Mus musculus Lrmp (Lymphoid-restricted membrane protein)

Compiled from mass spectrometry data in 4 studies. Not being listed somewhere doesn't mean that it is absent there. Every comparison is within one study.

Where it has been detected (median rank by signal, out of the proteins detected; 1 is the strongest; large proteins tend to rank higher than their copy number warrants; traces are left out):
B cells | rank 1700 of 7500 (1 study)
Th17 cells | rank 2100 of 6000 (1 study)
N9 microglia | rank 4200 of 6300 (1 study)

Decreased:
wild-type Citrobacter rodentium infection vs uninfected [intestinal epithelial cells isolated from the colon of mice]: 1.9x (n=2)